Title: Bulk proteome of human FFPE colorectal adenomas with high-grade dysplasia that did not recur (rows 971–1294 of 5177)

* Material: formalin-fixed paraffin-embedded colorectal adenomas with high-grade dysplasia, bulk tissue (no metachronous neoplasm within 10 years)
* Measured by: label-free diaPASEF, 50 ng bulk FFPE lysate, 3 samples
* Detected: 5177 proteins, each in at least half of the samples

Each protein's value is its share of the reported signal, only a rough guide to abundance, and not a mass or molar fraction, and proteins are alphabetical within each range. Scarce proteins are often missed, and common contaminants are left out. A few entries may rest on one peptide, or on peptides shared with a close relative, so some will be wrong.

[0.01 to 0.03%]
symbol	protein name
A2M	Alpha-2-macroglobulin
AARS1	Alanine--tRNA ligase, cytoplasmic
ABCB10	ATP-binding cassette sub-family B member 10, mitochondrial
ABCE1	ATP-binding cassette sub-family E member 1
ABHD11	sn-1-specific diacylglycerol lipase ABHD11
ACAP1	Arf-GAP with coiled-coil, ANK repeat and PH domain-containing protein 1
ACIN1	Apoptotic chromatin condensation inducer 1
ACOT1	Acyl-coenzyme A thioesterase 1
ACOT13	Acyl-coenzyme A thioesterase 13
ADH5	Alcohol dehydrogenase class-3
ADK	Adenosine kinase
ADSL	Adenylosuccinate lyase
AFG3L2	Mitochondrial inner membrane m-AAA protease component AFG3L2
AIFM1	Apoptosis-inducing factor 1, mitochondrial
AIMP1	Aminoacyl tRNA synthase complex-interacting multifunctional protein 1
AKR7A2	Aflatoxin B1 aldehyde reductase member 2
ALDH3A2	Aldehyde dehydrogenase family 3 member A2
ALDH5A1	Succinate-semialdehyde dehydrogenase, mitochondrial
ALYREF	THO complex subunit 4
ANXA7	Annexin A7
AP1B1	AP-1 complex subunit beta-1
AP1G1	AP-1 complex subunit gamma-1
AP1M2	Adaptor related protein complex 1 subunit mu 2
AP2B1	AP-2 complex subunit beta
ARCN1	Coatomer subunit delta
ARF5	ADP-ribosylation factor 5
ARFIP2	ADP ribosylation factor interacting protein 2
ARHGDIB	Rho GDP-dissociation inhibitor 2
ASL	Argininosuccinate lyase
ASPH	Aspartyl/asparaginyl beta-hydroxylase
ATP6V1E1	V-type proton ATPase subunit E 1
AZGP1	Zinc-alpha-2-glycoprotein
BCKDHA	2-oxoisovalerate dehydrogenase subunit alpha, mitochondrial
BCLAF1	Bcl-2-associated transcription factor 1
BGN	Biglycan
BROX	BRO1 domain-containing protein BROX
BUB3	Mitotic checkpoint protein BUB3
BZW1	eIF5-mimic protein 2
C9	Complement component C9
CAD	Multifunctional protein CAD
CARMIL1	F-actin-uncapping protein LRRC16A
CASP3	Caspase-3
CBX3	Chromobox protein homolog 3
CCT6B	T-complex protein 1 subunit zeta-2
CDK1	Cyclin-dependent kinase 1
CES2	Cocaine esterase
CHD8	Chromodomain-helicase-DNA-binding protein 8
CISD2	CDGSH iron-sulfur domain-containing protein 2
CLIC4	Chloride intracellular channel protein 4
CNN3	Calponin-3
CNP	2',3'-cyclic-nucleotide 3'-phosphodiesterase
COL12A1	Collagen alpha-1(XII) chain
COL18A1	Collagen alpha-1(XVIII) chain
COPG1	Coatomer subunit gamma-1
CPNE1	Copine-1
CPSF6	Cleavage and polyadenylation specificity factor subunit 6
CPT1A	Carnitine O-palmitoyltransferase 1, liver isoform
CTSB	Cathepsin B
CTSG	Cathepsin G
CYB5B	Cytochrome b5 type B
DBI	Acyl-CoA-binding protein
DBI	
DCTN3	Dynactin subunit 3
DCXR	L-xylulose reductase
DDRGK1	DDRGK domain-containing protein 1
DDX23	Probable ATP-dependent RNA helicase DDX23
DDX42	ATP-dependent RNA helicase DDX42
DDX46	Probable ATP-dependent RNA helicase DDX46
DERL1	Derlin-1
DHRS7	Dehydrogenase/reductase SDR family member 7
DIAPH1	Protein diaphanous homolog 1
DIP2C	Disco interacting protein 2 homolog C
DKC1	H/ACA ribonucleoprotein complex subunit DKC1
DNM1L	Dynamin-1-like protein
DNPH1	5-hydroxymethyl-dUMP N-hydrolase
DPT	Dermatopontin
DPYSL3	Dihydropyrimidinase-related protein 3
DST	Dystonin
DUS4L	tRNA-dihydrouridine(20a/20b) synthase [NAD(P)+]-like
DYNLRB1	Dynein light chain roadblock-type 1
ECI1	Enoyl-CoA delta isomerase 1, mitochondrial
EHD4	EH domain-containing protein 4
EIF2S2	Eukaryotic translation initiation factor 2 subunit 2
EIF3C	Eukaryotic translation initiation factor 3 subunit C
EIF3D	Eukaryotic translation initiation factor 3 subunit D
EIF3E	Eukaryotic translation initiation factor 3 subunit E
EIF3F	Eukaryotic translation initiation factor 3 subunit F
EIF3I	Eukaryotic translation initiation factor 3 subunit I
EIF5	Eukaryotic translation initiation factor 5
EIPR1	EARP and GARP complex-interacting protein 1
EML2	Echinoderm microtubule-associated protein-like 2
ENO3	Beta-enolase
EPB41L1	Erythrocyte membrane protein band 4.1 like 1
EPHX1	Epoxide hydrolase 1
EPS8L3	Epidermal growth factor receptor kinase substrate 8-like protein 3
ERAP1	Endoplasmic reticulum aminopeptidase 1
ERGIC1	Endoplasmic reticulum-Golgi intermediate compartment protein 1
ERLIN2	Erlin-2
ESYT1	Extended synaptotagmin-1
ETF1	Eukaryotic peptide chain release factor subunit 1
FAM136A	Protein FAM136A
FARSB	Phenylalanine--tRNA ligase beta subunit
FAT1	Protocadherin Fat 1
FDPS	Farnesyl pyrophosphate synthase
FDXR	NADPH:adrenodoxin oxidoreductase, mitochondrial
FEN1	Flap endonuclease 1
FKBP3	Peptidyl-prolyl cis-trans isomerase FKBP3
FKBP4	Peptidyl-prolyl cis-trans isomerase FKBP4
FLOT2	Flotillin-2
FRAS1	Extracellular matrix organizing protein FRAS1
FXR1	RNA-binding protein FXR1
G3BP1	Ras GTPase-activating protein-binding protein 1
GALNT7	N-acetylgalactosaminyltransferase 7
GET3	ATPase GET3
GNA11	Guanine nucleotide-binding protein subunit alpha-11
GNB1	Guanine nucleotide-binding protein G(I)/G(S)/G(T) subunit beta-1
GNG12	Guanine nucleotide-binding protein G(I)/G(S)/G(O) subunit gamma-12
GRB2	Growth factor receptor-bound protein 2
GRHPR	Glyoxylate reductase/hydroxypyruvate reductase
GSPT1	Eukaryotic peptide chain release factor GTP-binding subunit ERF3A
HABP2	Factor VII-activating protease
HARS1	Histidine--tRNA ligase, cytoplasmic
HELZ	Probable helicase with zinc finger domain
HIBADH	3-hydroxyisobutyrate dehydrogenase, mitochondrial
HLA-DRB1	HLA class II histocompatibility antigen, DRB1 beta chain
HMGB3	High mobility group protein B3
HNRNPUL1	Heterogeneous nuclear ribonucleoprotein U-like protein 1
HNRNPUL2	Heterogeneous nuclear ribonucleoprotein U-like protein 2
HSD17B12	Very-long-chain 3-oxoacyl-CoA reductase
HSPB6	Heat shock protein beta-6
HSPH1	Heat shock protein 105 kDa
HTATIP2	Protein HTATIP2
IGF2BP2	Insulin-like growth factor 2 mRNA-binding protein 2
IGHA2	Immunoglobulin heavy constant alpha 2
ILKAP	Integrin-linked kinase-associated serine/threonine phosphatase 2C
IMPA1	Inositol monophosphatase 1
IQGAP2	Ras GTPase-activating-like protein IQGAP2
ITLN1	Intelectin-1
ITPKA	Inositol-trisphosphate 3-kinase A
ITSN1	Intersectin-1
JPT2	Jupiter microtubule associated homolog 2
JUP	Junction plakoglobin
KIF5B	Kinesin-1 heavy chain
KRAS	GTPase KRas
KTN1	Kinectin
LAD1	Ladinin-1
LAMTOR1	Ragulator complex protein LAMTOR1
LANCL1	Glutathione S-transferase LANCL1
LARS1	Leucine--tRNA ligase, cytoplasmic
LARS2	Leucine--tRNA ligase, mitochondrial
LEFTY2	Left-right determination factor 2
LGALS3BP	Galectin-3-binding protein
LLGL2	LLGL scribble cell polarity complex component 2
LPP	Lipoma-preferred partner
LRBA	Lipopolysaccharide-responsive and beige-like anchor protein
LRRC47	Leucine-rich repeat-containing protein 47
LTF	Lactotransferrin
MAP1B	Microtubule-associated protein 1B
MAP7	Ensconsin
MAPK13	Mitogen-activated protein kinase 13
MAPK3	Mitogen-activated protein kinase 3
MAPRE1	Microtubule-associated protein RP/EB family member 1
MCM2	DNA replication licensing factor MCM2
MCM3	DNA replication licensing factor MCM3
MIX23	Protein MIX23
MOGS	Mannosyl-oligosaccharide glucosidase
MRPL19	Large ribosomal subunit protein bL19m
MRPL37	Large ribosomal subunit protein mL37
MRPL50	Large ribosomal subunit protein mL50
MRPL54	Large ribosomal subunit protein mL54
MRPL58	Large ribosomal subunit protein mL62
MRPS18A	Large ribosomal subunit protein mL66
MRPS22	Mitochondrial ribosomal protein S22
MRPS6	Small ribosomal subunit protein bS6m
MRTO4	mRNA turnover protein 4 homolog
MTIF2	Translation initiation factor IF-2, mitochondrial
MYL9	Myosin regulatory light polypeptide 9
MYOF	Myoferlin
MZB1	Marginal zone B- and B1-cell-specific protein
NAPRT	Nicotinate phosphoribosyltransferase
NDUFA13	NADH dehydrogenase [ubiquinone] 1 alpha subcomplex subunit 13
NDUFA2	NADH dehydrogenase [ubiquinone] 1 alpha subcomplex subunit 2
NDUFA9	NADH dehydrogenase [ubiquinone] 1 alpha subcomplex subunit 9, mitochondrial
NDUFS3	NADH dehydrogenase [ubiquinone] iron-sulfur protein 3, mitochondrial
NDUFV1	NADH dehydrogenase [ubiquinone] flavoprotein 1, mitochondrial
NHERF1	Na(+)/H(+) exchange regulatory cofactor NHE-RF1
NLN	Neurolysin, mitochondrial
NOP2	28S rRNA (cytosine(4447)-C(5))-methyltransferase
NQO1	NAD(P)H dehydrogenase [quinone] 1
NSF	Vesicle-fusing ATPase
NSUN2	RNA cytosine C(5)-methyltransferase NSUN2
NUDT21	Cleavage and polyadenylation specificity factor subunit 5
NUMA1	Nuclear mitotic apparatus protein 1
OCIAD1	OCIA domain-containing protein 1
ORM2	Alpha-1-acid glycoprotein 2
OXSR1	Serine/threonine-protein kinase OSR1
PABPC4	Polyadenylate-binding protein 4
PABPN1	Polyadenylate-binding protein 2
PACSIN2	Protein kinase C and casein kinase substrate in neurons protein 2
PAFAH1B2	Platelet-activating factor acetylhydrolase IB subunit alpha2
PALLD	Palladin
PAPSS2	Bifunctional 3'-phosphoadenosine 5'-phosphosulfate synthase 2
PAWR	PRKC apoptosis WT1 regulator protein
PCYOX1	Prenylcysteine oxidase 1
PDAP1	28 kDa heat- and acid-stable phosphoprotein
PDXK	Pyridoxal kinase
PEX19	Peroxisomal biogenesis factor 19
PFDN2	Prefoldin subunit 2
PFKL	ATP-dependent 6-phosphofructokinase, liver type
PGGHG	Protein-glucosylgalactosylhydroxylysine glucosidase
PGM1	Phosphoglucomutase-1
PGP	Glycerol-3-phosphate phosphatase
PGRMC2	Membrane-associated progesterone receptor component 2
PHF12	PHD finger protein 12
PLGRKT	Plasminogen receptor (KT)
PLPBP	Pyridoxal phosphate homeostasis protein
PMM2	Phosphomannomutase 2
POR	NADPH--hemoprotein reductase
PPIH	Peptidyl-prolyl cis-trans isomerase H
PPP1CB	Serine/threonine-protein phosphatase PP1-beta catalytic subunit
PPP1R12A	Protein phosphatase 1 regulatory subunit 12A
PRDX4	Peroxiredoxin-4
PRKAA1	5'-AMP-activated protein kinase catalytic subunit alpha-1
PRMT5	Protein arginine N-methyltransferase 5
PSMB10	Proteasome subunit beta type-10
PSMB8	Proteasome subunit beta type-8
PSMB9	Proteasome subunit beta
PSMC2	26S proteasome regulatory subunit 7
PSMD11	26S proteasome non-ATPase regulatory subunit 11
PSMD2	26S proteasome non-ATPase regulatory subunit 2
PSMD5	26S proteasome non-ATPase regulatory subunit 5
PSMD6	26S proteasome non-ATPase regulatory subunit 6
PSMD9	26S proteasome non-ATPase regulatory subunit 9
PTBP3	Polypyrimidine tract-binding protein 3
PTGES	Prostaglandin E synthase
PUF60	Poly(U)-binding-splicing factor PUF60
PUS10	tRNA pseudouridine synthase Pus10
PYCARD	Apoptosis-associated speck-like protein containing a CARD
QARS1	Glutamine--tRNA ligase
RAB35	Ras-related protein Rab-35
RABL6	Rab-like protein 6
RAD23A	UV excision repair protein RAD23 homolog A
RALA	Ras-related protein Ral-A
RALYL	RNA-binding Raly-like protein
RANBP1	Ran-specific GTPase-activating protein
RBBP7	Histone-binding protein RBBP7
RBM25	RNA-binding protein 25
RBM3	RNA-binding protein 3
RECQL	ATP-dependent DNA helicase Q1
REEP5	Receptor expression-enhancing protein 5
RNASEH2C	Ribonuclease H2 subunit C
RNPS1	RNA-binding protein with serine-rich domain 1
RPGR	X-linked retinitis pigmentosa GTPase regulator
RPL21	Large ribosomal subunit protein eL21
RPL38	Large ribosomal subunit protein eL38
RPS20	Small ribosomal subunit protein uS10
RPS24	Small ribosomal subunit protein eS24
RSL1D1	Ribosomal L1 domain-containing protein 1
RTRAF	RNA transcription, translation and transport factor protein
S100A8	Protein S100-A8
SAMHD1	Deoxynucleoside triphosphate triphosphohydrolase SAMHD1
SAR1A	Small COPII coat GTPase SAR1A
SARS1	Serine--tRNA ligase, cytoplasmic
SBDS	Ribosome maturation protein SBDS
SEC31A	Protein transport protein Sec31A
SEC61A1	SEC61 translocon subunit alpha 1
SEPTIN11	Septin-11
SEPTIN9	Septin-9
SERPINB5	Serpin B5
SERPING1	Plasma protease C1 inhibitor
SERPINH1	Serpin H1
SF3A3	Splicing factor 3A subunit 3
SF3B1	Splicing factor 3B subunit 1
SIGMAR1	Sigma non-opioid intracellular receptor 1
SLC25A10	Solute carrier family 25 member 10
SLC4A1	Band 3 anion transport protein
SNRNP200	U5 small nuclear ribonucleoprotein 200 kDa helicase
SNRPA	U1 small nuclear ribonucleoprotein A
SNRPE	Small nuclear ribonucleoprotein E
SNRPGP15	Putative small nuclear ribonucleoprotein G-like protein 15
SNX12	Sorting nexin-12
SORBS3	Vinexin
SPAG9	C-Jun-amino-terminal kinase-interacting protein 4
SPCS3	Signal peptidase complex subunit 3
SPTBN1	Spectrin beta chain, non-erythrocytic 1
SRC	Proto-oncogene tyrosine-protein kinase Src
SRP9	Signal recognition particle 9 kDa protein
SRSF10	Serine/arginine-rich splicing factor 10
SRSF5	Serine/arginine-rich splicing factor 5
SSB	Lupus La protein
SSR4	Translocon-associated protein subunit delta
ST3GAL3	CMP-N-acetylneuraminate-beta-1,4-galactoside alpha-2,3-sialyltransferase
STOM	Stomatin
STRBP	Spermatid perinuclear RNA-binding protein
SUCLA2	Succinate--CoA ligase [ADP-forming] subunit beta, mitochondrial
SUCLG1	Succinate--CoA ligase [ADP/GDP-forming] subunit alpha, mitochondrial
SULT1B1	Sulfotransferase 1B1
SURF4	Surfeit locus protein 4
SYPL1	Synaptophysin-like protein 1
TAP2	Antigen peptide transporter 2
TARS1	Threonine--tRNA ligase 1, cytoplasmic
TAX1BP1	Tax1 binding protein 1
TFG	Protein TFG
THEM6	Protein THEM6
TIMM13	Mitochondrial import inner membrane translocase subunit Tim13
TJP2	Tight junction protein 2
TMED10	Transmembrane emp24 domain-containing protein 10
TNC	Tenascin
TOMM70	Mitochondrial import receptor subunit TOM70
TOR4A	Torsin-4A
TTLL12	Tubulin--tyrosine ligase-like protein 12
TUBGCP6	Gamma-tubulin complex component 6
TWF1	Twinfilin-1
TXNL1	Thioredoxin-like protein 1
TXNRD1	Thioredoxin reductase 1, cytoplasmic
TYMP	Thymidine phosphorylase
U2SURP	U2 snRNP-associated SURP motif-containing protein
UGP2	UTP--glucose-1-phosphate uridylyltransferase
UPF1	Regulator of nonsense transcripts 1
USP5	Ubiquitin carboxyl-terminal hydrolase 5
VAPB	Vesicle-associated membrane protein-associated protein B/C
VTN	Vitronectin
ZNF28	Zinc finger protein 28
ZNF335	Zinc finger protein 335